== CA9 Carbonic anhydrase 9 in Sus scrofa ==

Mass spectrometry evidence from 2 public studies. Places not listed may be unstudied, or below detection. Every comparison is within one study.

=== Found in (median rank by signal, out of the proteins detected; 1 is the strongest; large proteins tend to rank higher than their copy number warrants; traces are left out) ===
stomach fundus	#180 of 2400 (1 study)
stomach pylorus	#260 of 3000 (1 study)
duodenum	#830 of 3500 (1 study)

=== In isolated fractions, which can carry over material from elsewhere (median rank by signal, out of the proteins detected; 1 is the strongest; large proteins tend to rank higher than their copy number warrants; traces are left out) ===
gastric parietal cells, tubulovesicles	#21 of 2400 (1 study)
gastric parietal cells, stimulation-associated vesicles	#28 of 2400 (1 study)